# Vamp2 (Vesicle-associated membrane protein 2) in Rattus norvegicus

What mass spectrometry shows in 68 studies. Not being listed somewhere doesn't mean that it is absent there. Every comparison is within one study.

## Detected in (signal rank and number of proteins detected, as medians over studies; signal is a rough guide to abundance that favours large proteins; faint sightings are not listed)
- cerebral cortex — rank 13 of 3900 (1 study)
- hippocampus — rank 94 of 4000 (9 studies, middle half 70 to 250)
- cerebellum molecular layer — rank 210 of 5100 (1 study)
- neocortex — rank 190 of 3300 (1 study)
- nucleus accumbens — rank 260 of 5900 (2 studies, 170 to 350)
- spinal cord — rank 250 of 4900 (3 studies, 150 to 900)
- frontal cortex — rank 270 of 4800 (1 study)
- cerebellar white matter — rank 290 of 4900 (1 study)
- brain — rank 250 of 2800 (7 studies, 130 to 420)
- spinal dorsal horn — rank 220 of 1700 (1 study)
- retina — rank 110 of 350 (1 study)
- cortical neurons — rank 350 of 3300 (2 studies, 280 to 420)
- medial amygdala — rank 420 of 4500 (1 study)
- INS-1E cells — rank 770 of 10000 (1 study)
- submandibular gland — rank 530 of 4700 (1 study)
- neurointermediate lobe of pituitary — rank 800 of 7400 (2 studies, 290 to 1300)
- lung — rank 780 of 5100 (3 studies, 710 to 1900)
- atrial cardiomyocytes — rank 770 of 4400 (1 study)
- kidney tubules — rank 1100 of 5900 (1 study)
- glomerulus — rank 1200 of 6200 (1 study)
- INS-1 832/13 cells — rank 900 of 3200 (1 study)
- cultured neuronal cells — rank 1400 of 6300 (1 study)
- cardiomyocytes — rank 1200 of 4000 (1 study)
- visual cortex — rank 820 of 1900 (1 study)
- R28 cells — rank 1400 of 4200 (1 study)
- spleen — rank 1100 of 2600 (1 study)
- PC12 cells — rank 1400 of 3700 (2 studies, 760 to 2000)
- heart — rank 1700 of 4200 (5 studies, 1100 to 2300)
- heart ventricle — rank 1300 of 2100 (1 study)
- skeletal muscle — rank 1600 of 2600 (2 studies, 990 to 2200)
- oligodendrocyte precursor cells — rank 1800 of 3400 (1 study)
- testis — rank 1800 of 3100 (3 studies, 1000 to 2900)
- liver — rank 2300 of 4900 (2 studies, 1700 to 2800)
- kidney — rank 2500 of 5100 (5 studies, 1200 to 3500)
- bone marrow mesenchymal stromal cells — rank 3100 of 7300 (1 study)
- heart left ventricle — rank 2400 of 3900 (1 study)
- spermatocytes — rank 2600 of 4300 (1 study)
- trigeminal ganglion — rank 2700 of 4800 (1 study)
- Sertoli cells — rank 2600 of 4400 (1 study)
- medial prefrontal cortex — rank 2700 of 4500 (1 study)
- spermatids — rank 2900 of 4200 (1 study)
- right atrium — rank 3500 of 5700 (1 study)
- INS-1 cells — rank 3300 of 5000 (1 study)
- left atrium — rank 3700 of 5600 (1 study)
- left ventricle — rank 3700 of 5400 (1 study)

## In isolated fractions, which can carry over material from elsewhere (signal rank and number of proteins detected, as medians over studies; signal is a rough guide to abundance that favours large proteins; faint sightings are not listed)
- brain, synaptic vesicles — rank 4 of 2300 (2 studies, 1 to 6)
- striatum, membranes — rank 99 of 2400 (1 study)
- hippocampus, synaptoneurosomes — rank 220 of 3800 (1 study)
- prefrontal cortex, synaptosomes — rank 170 of 1800 (1 study)
- cultured neurons, membranes — rank 220 of 2300 (1 study)
- INS-1E cells, membranes — rank 500 of 9300 (1 study)
- liver, microsomes — rank 490 of 5400 (1 study)
- hippocampus, synaptosomes — rank 420 of 2100 (1 study)
- L6 myoblasts, membranes — rank 1100 of 6200 (1 study)
- INS-1E cells, nucleus — rank 1500 of 9300 (1 study)

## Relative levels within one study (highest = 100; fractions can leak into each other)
- brain 100, lung 9, testis 7, skeletal muscle 5, down to liver 2
- fractions of INS-1E cells: membranes 100, whole 51, nucleus 31, cytoplasm 10

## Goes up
- 3 days of differentiation vs undifferentiated myoblasts, in membrane-enriched fraction of rat L6 myoblast cell line differentiated into myotubes: 1.4× (n=3)
- 7-day myotubes vs undifferentiated myoblasts, in membrane-enriched fraction of rat L6 myoblast cell line differentiated into myotubes: 1.6× (n=3)
- dexamethasone vs untreated, both at 24 h, in primary liver sinusoidal endothelial cells from male Sprague Dawley rats, cultured on collagen: 1.4× (n=3)

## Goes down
- angiotumoroid (tumor cells plus microvascular fragments) vs microvascular fragment spheroid, in angiotumoroids of primary rat breast tumor cells co-cultured with adipose-derived microvascular fragments in low-attachment culture vs spheroids of rat adipose-derived microvascular fragments grown in low-attachment culture: 1.6× (n=4)
- 3D spheroid culture vs 2D monolayer culture, in primary cells from DMBA-induced mammary tumours of female Wistar rats, expanded in culture: 1.7× (n=5)

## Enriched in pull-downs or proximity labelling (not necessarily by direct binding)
- UV crosslinking vs no UV, after pacSph labelling, in streptavidin pull-downs of pacSph-labelled sphingolipid-protein complexes from Sgpl1-knockout rat Ins1E cells: 7.7× (n=4, technical repeats)

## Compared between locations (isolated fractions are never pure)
- synaptic vesicle fraction vs synaptosome fraction, in Rattus norvegicus brain: 8.1× higher (n=3)
- brain vs liver, in Rattus norvegicus: quantified only in brain (n=3)
- cytoplasm vs total lysate, in Rattus norvegicus INS-1E cells: 6× lower (n=3)
- nucleus vs total lysate, in Rattus norvegicus INS-1E cells: 1.7× lower (n=3)
- liver vs brain, in Rattus norvegicus: 62× lower (n=8, technical repeats)